Protein content of the juvenile rhesus macaque spleen (rows 1–268 of 6441)

Whole spleen was collected from juvenile female rhesus macaques about 3 years old. The spleen filters blood through its red pulp and houses lymphocytes in its white pulp, so it is rich in both red cells and immune cells.

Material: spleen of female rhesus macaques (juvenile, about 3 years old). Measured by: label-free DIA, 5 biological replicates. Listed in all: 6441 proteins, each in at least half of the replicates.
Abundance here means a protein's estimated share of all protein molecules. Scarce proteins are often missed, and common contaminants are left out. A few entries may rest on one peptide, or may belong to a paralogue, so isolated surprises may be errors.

{"gene or accession": "HBB", "description": "Hemoglobin subunit epsilon 1", "abundance (%)": 12}
{"gene or accession": "H2AFX", "description": "Histone H2A", "abundance (%)": 7.1}
{"gene or accession": "A0A1D5Q7K7", "description": "", "abundance (%)": 6}
{"gene or accession": "HBA1", "description": "Hemoglobin subunit alpha", "abundance (%)": 5.1}
{"gene or accession": "A0A1D5R3S0", "description": "", "abundance (%)": 4.9}
{"gene or accession": "F7B0Z5", "description": "", "abundance (%)": 4.1}
{"gene or accession": "A0A1D5R944", "description": "", "abundance (%)": 3.7}
{"gene or accession": "LOC700393", "description": "Actin, cytoplasmic 1", "abundance (%)": 2.3}
{"gene or accession": "A0A1D5RBZ3", "description": "", "abundance (%)": 2.1}
{"gene or accession": "HIST1H4H", "description": "Histone H4", "abundance (%)": 2}
{"gene or accession": "A0A1I7Q478", "description": "", "abundance (%)": 1.5}
{"gene or accession": "HIST1H1C", "description": "Histone H1.2", "abundance (%)": 1.3}
{"gene or accession": "EGK_06583", "description": "Hemoglobin epsilon chain", "abundance (%)": 1.1}
{"gene or accession": "EGK_15803", "description": "Albumin", "abundance (%)": 1.1}
{"gene or accession": "VIM", "description": "Vimentin", "abundance (%)": 0.96}
{"gene or accession": "EEF1A1", "description": "Elongation factor 1-alpha", "abundance (%)": 0.46}
{"gene or accession": "PFN1", "description": "Profilin", "abundance (%)": 0.44}
{"gene or accession": "GAPDH", "description": "Glyceraldehyde-3-phosphate dehydrogenase", "abundance (%)": 0.44}
{"gene or accession": "PKM2", "description": "Pyruvate kinase", "abundance (%)": 0.29}
{"gene or accession": "ACTA2", "description": "Actin, cytoplasmic 1", "abundance (%)": 0.27}
{"gene or accession": "A0A1D5QYU3", "description": "", "abundance (%)": 0.26}
{"gene or accession": "MYL6", "description": "Myosin light chain 6", "abundance (%)": 0.24}
{"gene or accession": "ANXA5", "description": "Annexin", "abundance (%)": 0.24}
{"gene or accession": "LCP1", "description": "Lymphocyte cytosolic protein 1", "abundance (%)": 0.23}
{"gene or accession": "TRIMCyp", "description": "Peptidyl-prolyl cis-trans isomerase A", "abundance (%)": 0.23}
{"gene or accession": "ARHGDIB", "description": "Rho GDP dissociation inhibitor beta", "abundance (%)": 0.23}
{"gene or accession": "H2BC10", "description": "Histone H2B", "abundance (%)": 0.23}
{"gene or accession": "SFN", "description": "14-3-3 protein sigma", "abundance (%)": 0.22}
{"gene or accession": "A0A1D5Q9B4", "description": "", "abundance (%)": 0.22}
{"gene or accession": "I0FRC9", "description": "", "abundance (%)": 0.22}
{"gene or accession": "KRT8", "description": "Keratin, type II cytoskeletal 8", "abundance (%)": 0.21}
{"gene or accession": "Q9GLR2", "description": "Demidefensin-3", "abundance (%)": 0.21}
{"gene or accession": "GSTP1", "description": "Glutathione S-transferase", "abundance (%)": 0.21}
{"gene or accession": "ENO1", "description": "phosphopyruvate hydratase", "abundance (%)": 0.2}
{"gene or accession": "S100A6", "description": "Protein S100", "abundance (%)": 0.2}
{"gene or accession": "F6RL33", "description": "Ig-like domain-containing protein", "abundance (%)": 0.2}
{"gene or accession": "TPI1", "description": "Triosephosphate isomerase", "abundance (%)": 0.19}
{"gene or accession": "H1-5", "description": "H1.5 linker histone, cluster member", "abundance (%)": 0.19}
{"gene or accession": "EGK_01542", "description": "Heat shock 70 kDa protein 6", "abundance (%)": 0.19}
{"gene or accession": "EGK_20910", "description": "Triosephosphate isomerase", "abundance (%)": 0.18}
{"gene or accession": "MYH9", "description": "Myosin-9", "abundance (%)": 0.18}
{"gene or accession": "PRDX2", "description": "Peroxiredoxin-2", "abundance (%)": 0.18}
{"gene or accession": "A0A1D5QP80", "description": "", "abundance (%)": 0.17}
{"gene or accession": "CFL1", "description": "Cofilin 1", "abundance (%)": 0.17}
{"gene or accession": "EGK_13841", "description": "Heterogeneous nuclear ribonucleoproteins A2/B1", "abundance (%)": 0.17}
{"gene or accession": "COTL1", "description": "Coactosin-like protein", "abundance (%)": 0.16}
{"gene or accession": "HSP90AB1", "description": "Heat shock protein 90 alpha family class B member 1", "abundance (%)": 0.16}
{"gene or accession": "RDX", "description": "Radixin", "abundance (%)": 0.16}
{"gene or accession": "PDIA3", "description": "Protein disulfide-isomerase", "abundance (%)": 0.16}
{"gene or accession": "EGK_19750", "description": "Prosaposin", "abundance (%)": 0.16}
{"gene or accession": "PRDX1", "description": "Peroxiredoxin-1", "abundance (%)": 0.15}
{"gene or accession": "EGK_21311", "description": "Thymosin beta-4", "abundance (%)": 0.15}
{"gene or accession": "HNRNPC", "description": "Heterogeneous nuclear ribonucleoproteins C1/C2 isoform b", "abundance (%)": 0.15}
{"gene or accession": "WDR24", "description": "GATOR2 complex protein WDR24", "abundance (%)": 0.15}
{"gene or accession": "A0A1D5QAJ7", "description": "", "abundance (%)": 0.14}
{"gene or accession": "H9Z595", "description": "", "abundance (%)": 0.14}
{"gene or accession": "F6SYJ3", "description": "", "abundance (%)": 0.14}
{"gene or accession": "CCT3", "description": "T-complex protein 1 subunit gamma", "abundance (%)": 0.14}
{"gene or accession": "MSN", "description": "Moesin", "abundance (%)": 0.14}
{"gene or accession": "I0FIM4", "description": "", "abundance (%)": 0.14}
{"gene or accession": "F7H4H9", "description": "", "abundance (%)": 0.13}
{"gene or accession": "LDHA", "description": "L-lactate dehydrogenase", "abundance (%)": 0.13}
{"gene or accession": "RAC1", "description": "small monomeric GTPase", "abundance (%)": 0.13}
{"gene or accession": "CORO1A", "description": "Coronin", "abundance (%)": 0.13}
{"gene or accession": "A0A1D5QQZ2", "description": "", "abundance (%)": 0.13}
{"gene or accession": "ANXA6", "description": "Annexin", "abundance (%)": 0.12}
{"gene or accession": "HNRNPK", "description": "Heterogeneous nuclear ribonucleoprotein K", "abundance (%)": 0.12}
{"gene or accession": "IFITM10", "description": "Cathepsin D", "abundance (%)": 0.12}
{"gene or accession": "A0A1D5QSD3", "description": "", "abundance (%)": 0.12}
{"gene or accession": "ATP5F1A", "description": "ATP synthase subunit alpha", "abundance (%)": 0.12}
{"gene or accession": "ACTN1", "description": "F-actin cross-linking protein", "abundance (%)": 0.11}
{"gene or accession": "ALDH2", "description": "aldehyde dehydrogenase (NAD(+))", "abundance (%)": 0.11}
{"gene or accession": "RAC2", "description": "small monomeric GTPase", "abundance (%)": 0.11}
{"gene or accession": "PEBP1", "description": "Phosphatidylethanolamine-binding protein 1", "abundance (%)": 0.11}
{"gene or accession": "SOD1", "description": "Superoxide dismutase [Cu-Zn]", "abundance (%)": 0.11}
{"gene or accession": "ATP5F1B", "description": "ATP synthase subunit beta", "abundance (%)": 0.11}
{"gene or accession": "GSTM1", "description": "Glutathione S-transferase", "abundance (%)": 0.11}
{"gene or accession": "EGK_20684", "description": "Histone H3", "abundance (%)": 0.11}
{"gene or accession": "A0A1D5QVT4", "description": "", "abundance (%)": 0.11}
{"gene or accession": "SLC25A43", "description": "Solute carrier family 25 member 43", "abundance (%)": 0.11}
{"gene or accession": "F7HJ40", "description": "", "abundance (%)": 0.11}
{"gene or accession": "H2AC21", "description": "Histone H2A", "abundance (%)": 0.1}
{"gene or accession": "PLS3", "description": "Plastin-3", "abundance (%)": 0.1}
{"gene or accession": "F7EZT6", "description": "", "abundance (%)": 0.1}
{"gene or accession": "AHNAK", "description": "AHNAK nucleoprotein", "abundance (%)": 0.1}
{"gene or accession": "EGK_10268", "description": "Tropomyosin alpha-4 chain", "abundance (%)": 0.1}
{"gene or accession": "EEF2", "description": "Elongation factor 2", "abundance (%)": 0.1}
{"gene or accession": "A0A1D5R3A7", "description": "", "abundance (%)": 0.096}
{"gene or accession": "A0A1D5RJF7", "description": "", "abundance (%)": 0.096}
{"gene or accession": "F7DKI0", "description": "Ig-like domain-containing protein", "abundance (%)": 0.094}
{"gene or accession": "ENO3", "description": "Beta-enolase", "abundance (%)": 0.092}
{"gene or accession": "GSTM5", "description": "Glutathione S-transferase", "abundance (%)": 0.092}
{"gene or accession": "HSPA5", "description": "Endoplasmic reticulum chaperone BIP", "abundance (%)": 0.089}
{"gene or accession": "TRAP1", "description": "Heat shock protein 75 kDa, mitochondrial", "abundance (%)": 0.089}
{"gene or accession": "NCL", "description": "Nucleolin", "abundance (%)": 0.088}
{"gene or accession": "HNRNPU", "description": "Heterogeneous nuclear ribonucleoprotein U", "abundance (%)": 0.088}
{"gene or accession": "PGK1", "description": "Phosphoglycerate kinase", "abundance (%)": 0.088}
{"gene or accession": "FLNA", "description": "Filamin-A isoform 1", "abundance (%)": 0.088}
{"gene or accession": "TUBB2B", "description": "Tubulin beta chain", "abundance (%)": 0.086}
{"gene or accession": "A0A1D5RC92", "description": "", "abundance (%)": 0.085}
{"gene or accession": "ACTR3", "description": "Actin-related protein 3", "abundance (%)": 0.083}
{"gene or accession": "DES", "description": "Desmin", "abundance (%)": 0.083}
{"gene or accession": "MYH11", "description": "Myosin-11", "abundance (%)": 0.083}
{"gene or accession": "TAGLN", "description": "Transgelin", "abundance (%)": 0.082}
{"gene or accession": "HSPD1", "description": "60 kDa heat shock protein, mitochondrial", "abundance (%)": 0.081}
{"gene or accession": "TALDO1", "description": "Transaldolase", "abundance (%)": 0.08}
{"gene or accession": "TPM4", "description": "Tropomyosin 4", "abundance (%)": 0.078}
{"gene or accession": "A0A1D5Q732", "description": "", "abundance (%)": 0.077}
{"gene or accession": "AKR1E2", "description": "1,5-anhydro-D-fructose reductase", "abundance (%)": 0.076}
{"gene or accession": "WDR1", "description": "WD repeat-containing protein 1", "abundance (%)": 0.076}
{"gene or accession": "AHCY", "description": "Adenosylhomocysteinase", "abundance (%)": 0.075}
{"gene or accession": "A0A1D5QR26", "description": "", "abundance (%)": 0.075}
{"gene or accession": "H2AZ1", "description": "Histone H2A", "abundance (%)": 0.074}
{"gene or accession": "A0A1D5RFB1", "description": "", "abundance (%)": 0.073}
{"gene or accession": "EGK_13158", "description": "Collagen alpha-1(VI) chain", "abundance (%)": 0.073}
{"gene or accession": "RPS27A", "description": "Ubiquitin-ribosomal protein eS31 fusion protein", "abundance (%)": 0.072}
{"gene or accession": "MYL12A", "description": "Myosin light chain 12B", "abundance (%)": 0.072}
{"gene or accession": "EGK_19480", "description": "Peptidyl-prolyl cis-trans isomerase", "abundance (%)": 0.071}
{"gene or accession": "MACROH2A1", "description": "MacroH2A.1 histone", "abundance (%)": 0.07}
{"gene or accession": "COL6A2", "description": "Collagen alpha-2(VI) chain", "abundance (%)": 0.07}
{"gene or accession": "F6XR95", "description": "", "abundance (%)": 0.07}
{"gene or accession": "Q9TS71", "description": "CALRETICULIN=RUBELLA virus RNA binding protein", "abundance (%)": 0.069}
{"gene or accession": "CAT", "description": "Catalase", "abundance (%)": 0.069}
{"gene or accession": "LDHB", "description": "L-lactate dehydrogenase", "abundance (%)": 0.069}
{"gene or accession": "F6QQP0", "description": "Ig-like domain-containing protein", "abundance (%)": 0.069}
{"gene or accession": "RAN", "description": "GTP-binding nuclear protein Ran", "abundance (%)": 0.068}
{"gene or accession": "CALR", "description": "Calreticulin", "abundance (%)": 0.067}
{"gene or accession": "LMNB1", "description": "Lamin B1", "abundance (%)": 0.067}
{"gene or accession": "PCBP2", "description": "Poly(rC) binding protein 2", "abundance (%)": 0.067}
{"gene or accession": "B2M", "description": "Beta-2-microglobulin", "abundance (%)": 0.066}
{"gene or accession": "TGM2", "description": "Protein-glutamine gamma-glutamyltransferase 2", "abundance (%)": 0.066}
{"gene or accession": "EGK_14156", "description": "Caldesmon", "abundance (%)": 0.065}
{"gene or accession": "A0A1D5R9W7", "description": "", "abundance (%)": 0.064}
{"gene or accession": "ANP32A", "description": "Acidic leucine-rich nuclear phosphoprotein 32 family member", "abundance (%)": 0.063}
{"gene or accession": "PRELP", "description": "Prolargin", "abundance (%)": 0.063}
{"gene or accession": "NME2", "description": "Nucleoside diphosphate kinase", "abundance (%)": 0.061}
{"gene or accession": "TKT", "description": "Transketolase", "abundance (%)": 0.061}
{"gene or accession": "COL4A2", "description": "Collagen type IV alpha 2 chain", "abundance (%)": 0.06}
{"gene or accession": "YWHAB", "description": "14-3-3 protein beta/alpha", "abundance (%)": 0.059}
{"gene or accession": "A0A1D5Q5I8", "description": "", "abundance (%)": 0.059}
{"gene or accession": "GNB2", "description": "G protein subunit beta 2", "abundance (%)": 0.059}
{"gene or accession": "ELANE", "description": "Elastase, neutrophil expressed", "abundance (%)": 0.059}
{"gene or accession": "UBE2N", "description": "E2 ubiquitin-conjugating enzyme", "abundance (%)": 0.058}
{"gene or accession": "PRDX6", "description": "Peroxiredoxin-6", "abundance (%)": 0.058}
{"gene or accession": "PCBP1", "description": "Poly(rC)-binding protein 1", "abundance (%)": 0.057}
{"gene or accession": "DCN", "description": "Decorin", "abundance (%)": 0.056}
{"gene or accession": "P82319", "description": "Defensin alpha 4", "abundance (%)": 0.056}
{"gene or accession": "H9H2T9", "description": "", "abundance (%)": 0.056}
{"gene or accession": "ARPC3", "description": "Actin-related protein 2/3 complex subunit 3", "abundance (%)": 0.054}
{"gene or accession": "MDH2", "description": "Malate dehydrogenase", "abundance (%)": 0.054}
{"gene or accession": "RUVBL2", "description": "RuvB-like helicase", "abundance (%)": 0.054}
{"gene or accession": "HNRNPA1", "description": "Heterogeneous nuclear ribonucleoprotein A1 isoform b", "abundance (%)": 0.053}
{"gene or accession": "SERPINB9", "description": "Serpin B9", "abundance (%)": 0.053}
{"gene or accession": "F1D885", "description": "Anti-quaternary epitope monoclonal antibody heavy chain", "abundance (%)": 0.052}
{"gene or accession": "APOA1", "description": "Apolipoprotein A-I", "abundance (%)": 0.052}
{"gene or accession": "RPL6", "description": "60S ribosomal protein L6", "abundance (%)": 0.051}
{"gene or accession": "F6USS1", "description": "", "abundance (%)": 0.051}
{"gene or accession": "F6TVL9", "description": "", "abundance (%)": 0.05}
{"gene or accession": "ARPC4", "description": "Actin-related protein 2/3 complex subunit 4", "abundance (%)": 0.05}
{"gene or accession": "A0A1D5QW59", "description": "", "abundance (%)": 0.05}
{"gene or accession": "F7DBT5", "description": "", "abundance (%)": 0.05}
{"gene or accession": "TLN1", "description": "Talin 1", "abundance (%)": 0.05}
{"gene or accession": "FABP5", "description": "Fatty acid binding protein 5", "abundance (%)": 0.049}
{"gene or accession": "A0A1D5Q9M8", "description": "", "abundance (%)": 0.048}
{"gene or accession": "CRIP1", "description": "Cysteine-rich protein 1", "abundance (%)": 0.048}
{"gene or accession": "TXN", "description": "Thioredoxin", "abundance (%)": 0.048}
{"gene or accession": "A0A1D5Q3R9", "description": "", "abundance (%)": 0.048}
{"gene or accession": "STOML3", "description": "Stomatin like 3", "abundance (%)": 0.047}
{"gene or accession": "Mamu-A1", "description": "MHC class I antigen", "abundance (%)": 0.047}
{"gene or accession": "GSTM2", "description": "Glutathione S-transferase", "abundance (%)": 0.047}
{"gene or accession": "EGK_07584", "description": "Transitional endoplasmic reticulum ATPase", "abundance (%)": 0.046}
{"gene or accession": "PPM1J", "description": "Protein phosphatase, Mg2+/Mn2+ dependent 1J", "abundance (%)": 0.046}
{"gene or accession": "RPL12", "description": "Large ribosomal subunit protein uL11", "abundance (%)": 0.046}
{"gene or accession": "SFPQ", "description": "Splicing factor proline and glutamine rich", "abundance (%)": 0.046}
{"gene or accession": "PRDX3", "description": "Thioredoxin-dependent peroxide reductase, mitochondrial", "abundance (%)": 0.045}
{"gene or accession": "PTMS", "description": "Parathymosin", "abundance (%)": 0.045}
{"gene or accession": "ANXA1", "description": "Annexin", "abundance (%)": 0.045}
{"gene or accession": "COL1A2", "description": "Collagen alpha-2(I) chain", "abundance (%)": 0.045}
{"gene or accession": "CAVIN2", "description": "Caveolae associated protein 2", "abundance (%)": 0.045}
{"gene or accession": "AKR1B1", "description": "aldose reductase", "abundance (%)": 0.045}
{"gene or accession": "LOC106996346", "description": "Small ribosomal subunit protein uS2", "abundance (%)": 0.044}
{"gene or accession": "LSP1", "description": "Lymphocyte specific protein 1", "abundance (%)": 0.044}
{"gene or accession": "PPIB", "description": "Peptidyl-prolyl cis-trans isomerase", "abundance (%)": 0.044}
{"gene or accession": "F7FFN3", "description": "", "abundance (%)": 0.044}
{"gene or accession": "MDH1", "description": "Malate dehydrogenase", "abundance (%)": 0.044}
{"gene or accession": "CLIC1", "description": "Chloride intracellular channel protein", "abundance (%)": 0.044}
{"gene or accession": "LMNB2", "description": "Lamin-B2", "abundance (%)": 0.044}
{"gene or accession": "NONO", "description": "Non-POU domain-containing octamer-binding protein", "abundance (%)": 0.044}
{"gene or accession": "NASP", "description": "Nuclear autoantigenic sperm protein", "abundance (%)": 0.043}
{"gene or accession": "HNRNPD", "description": "Heterogeneous nuclear ribonucleoprotein D0", "abundance (%)": 0.043}
{"gene or accession": "COL6A3", "description": "Collagen alpha-3(VI) chain", "abundance (%)": 0.043}
{"gene or accession": "A0A1D5QA62", "description": "", "abundance (%)": 0.042}
{"gene or accession": "GNAI2", "description": "Guanine nucleotide-binding protein G(i) subunit alpha-2", "abundance (%)": 0.042}
{"gene or accession": "F7B9T3", "description": "", "abundance (%)": 0.042}
{"gene or accession": "ARPC2", "description": "Arp2/3 complex 34 kDa subunit", "abundance (%)": 0.042}
{"gene or accession": "I2CYD2", "description": "", "abundance (%)": 0.042}
{"gene or accession": "LOC720791", "description": "Ribonuclease inhibitor", "abundance (%)": 0.041}
{"gene or accession": "Mamu-B", "description": "MHC class I protein", "abundance (%)": 0.041}
{"gene or accession": "VCL", "description": "Vinculin", "abundance (%)": 0.041}
{"gene or accession": "HNRNPH1", "description": "Heteroous nuclear ribonucleoprotein H1", "abundance (%)": 0.04}
{"gene or accession": "CAPZB", "description": "F-actin-capping protein subunit beta", "abundance (%)": 0.04}
{"gene or accession": "MT-CO2", "description": "Cytochrome c oxidase subunit 2", "abundance (%)": 0.04}
{"gene or accession": "A0A1D5QWN7", "description": "", "abundance (%)": 0.04}
{"gene or accession": "F6XFK1", "description": "", "abundance (%)": 0.04}
{"gene or accession": "A0A1D5QW32", "description": "", "abundance (%)": 0.04}
{"gene or accession": "A0A1D5QS65", "description": "", "abundance (%)": 0.039}
{"gene or accession": "TF", "description": "Serotransferrin", "abundance (%)": 0.039}
{"gene or accession": "ARPC5", "description": "Actin-related protein 2/3 complex subunit 5", "abundance (%)": 0.039}
{"gene or accession": "BANF1", "description": "Barrier-to-autointegration factor", "abundance (%)": 0.039}
{"gene or accession": "A0A1D5QW22", "description": "", "abundance (%)": 0.039}
{"gene or accession": "LASP1", "description": "LIM and SH3 domain protein 1", "abundance (%)": 0.039}
{"gene or accession": "EGK_04613", "description": "Collagen alpha-1(III) chain", "abundance (%)": 0.038}
{"gene or accession": "NFATC2", "description": "Nuclear factor of activated T cells 2", "abundance (%)": 0.038}
{"gene or accession": "SAMHD1", "description": "Deoxynucleoside triphosphate triphosphohydrolase SAMHD1", "abundance (%)": 0.038}
{"gene or accession": "H9H2N4", "description": "", "abundance (%)": 0.038}
{"gene or accession": "PGAM1", "description": "Phosphoglycerate mutase", "abundance (%)": 0.037}
{"gene or accession": "LTF", "description": "Lactotransferrin", "abundance (%)": 0.037}
{"gene or accession": "FSCN1", "description": "Fascin", "abundance (%)": 0.037}
{"gene or accession": "TPM3", "description": "Tropomyosin alpha-3 chain isoform 4", "abundance (%)": 0.037}
{"gene or accession": "RPLP2", "description": "Large ribosomal subunit protein P2", "abundance (%)": 0.037}
{"gene or accession": "AZU1", "description": "Azurocidin", "abundance (%)": 0.037}
{"gene or accession": "EGK_12957", "description": "Peptidase S1 domain-containing protein", "abundance (%)": 0.037}
{"gene or accession": "SRSF1", "description": "Serine/arginine-rich splicing factor 1", "abundance (%)": 0.037}
{"gene or accession": "CAMP", "description": "Cathelicidin antimicrobial peptide", "abundance (%)": 0.037}
{"gene or accession": "MYH14", "description": "Myosin heavy chain 14", "abundance (%)": 0.037}
{"gene or accession": "RPL29", "description": "60S ribosomal protein L29", "abundance (%)": 0.036}
{"gene or accession": "HNRNPM", "description": "Heterogeneous nuclear ribonucleoprotein M", "abundance (%)": 0.036}
{"gene or accession": "EGK_18824", "description": "Glutathione reductase", "abundance (%)": 0.036}
{"gene or accession": "SRI", "description": "Sorcin", "abundance (%)": 0.036}
{"gene or accession": "EGK_21102", "description": "Uncharacterized protein", "abundance (%)": 0.036}
{"gene or accession": "GPNMB", "description": "Transmembrane glycoprotein NMB", "abundance (%)": 0.035}
{"gene or accession": "RAB1B", "description": "small monomeric GTPase", "abundance (%)": 0.035}
{"gene or accession": "HMOX1", "description": "Heme oxygenase 1", "abundance (%)": 0.035}
{"gene or accession": "TLN2", "description": "Talin 2", "abundance (%)": 0.035}
{"gene or accession": "F7BSH9", "description": "", "abundance (%)": 0.035}
{"gene or accession": "DONSON", "description": "ATP synthase peripheral stalk subunit OSCP, mitochondrial", "abundance (%)": 0.035}
{"gene or accession": "RPS3", "description": "Small ribosomal subunit protein uS3", "abundance (%)": 0.035}
{"gene or accession": "DDX17", "description": "RNA helicase", "abundance (%)": 0.035}
{"gene or accession": "RPS13", "description": "Small ribosomal subunit protein uS15", "abundance (%)": 0.035}
{"gene or accession": "RAB6A", "description": "small monomeric GTPase", "abundance (%)": 0.034}
{"gene or accession": "YWHAE", "description": "14-3-3 protein epsilon", "abundance (%)": 0.034}
{"gene or accession": "RPL8", "description": "Large ribosomal subunit protein uL2", "abundance (%)": 0.034}
{"gene or accession": "ITGB1", "description": "Integrin beta", "abundance (%)": 0.034}
{"gene or accession": "SELENBP1", "description": "Methanethiol oxidase", "abundance (%)": 0.034}
{"gene or accession": "KATNAL2", "description": "Katanin p60 ATPase-containing subunit A-like 2", "abundance (%)": 0.034}
{"gene or accession": "F7BKH1", "description": "", "abundance (%)": 0.034}
{"gene or accession": "EGK_14701", "description": "RNA helicase", "abundance (%)": 0.034}
{"gene or accession": "CCT8", "description": "T-complex protein 1 subunit theta", "abundance (%)": 0.034}
{"gene or accession": "F7G304", "description": "", "abundance (%)": 0.034}
{"gene or accession": "TMPO", "description": "Thymopoietin", "abundance (%)": 0.033}
{"gene or accession": "ZNHIT6", "description": "Box C/D snoRNA protein 1", "abundance (%)": 0.033}
{"gene or accession": "SUB1", "description": "Activated RNA polymerase II transcriptional coactivator p15", "abundance (%)": 0.033}
{"gene or accession": "G7MS41", "description": "", "abundance (%)": 0.033}
{"gene or accession": "FBLL1", "description": "Fibrillarin like 1", "abundance (%)": 0.033}
{"gene or accession": "SNRPD2", "description": "Small nuclear ribonucleoprotein Sm D2", "abundance (%)": 0.033}
{"gene or accession": "EGK_10595", "description": "ADF-H domain-containing protein", "abundance (%)": 0.033}
{"gene or accession": "HSPB1", "description": "Heat shock protein beta-1", "abundance (%)": 0.033}
{"gene or accession": "CLTC", "description": "Clathrin heavy chain", "abundance (%)": 0.033}
{"gene or accession": "F6S4I0", "description": "", "abundance (%)": 0.032}
{"gene or accession": "UBA1", "description": "Ubiquitin-like modifier-activating enzyme 1", "abundance (%)": 0.032}
{"gene or accession": "AKR1B10", "description": "Aldo-keto reductase family 1 member B10", "abundance (%)": 0.032}
{"gene or accession": "HCLS1", "description": "Hematopoietic lineage cell-specific protein", "abundance (%)": 0.032}
{"gene or accession": "EGK_17229", "description": "Calnexin", "abundance (%)": 0.032}
{"gene or accession": "YWHAH", "description": "14-3-3 protein eta", "abundance (%)": 0.032}
{"gene or accession": "A0A1D5R456", "description": "", "abundance (%)": 0.032}
{"gene or accession": "PTGES3", "description": "Prostaglandin E synthase 3", "abundance (%)": 0.032}
{"gene or accession": "ERP29", "description": "Endoplasmic reticulum resident protein 29", "abundance (%)": 0.032}
{"gene or accession": "LAP3", "description": "Cytosol aminopeptidase", "abundance (%)": 0.032}

Hemoglobins lead the list, reflecting the large volume of blood held in the red pulp, and the abundant histones reflect the densely packed nuclei of lymphocytes. Leukocyte cytoskeletal and signaling proteins such as L-plastin, Rho GDP dissociation inhibitor beta and coactosin-like protein, together with a theta-defensin, point to the immune cell content.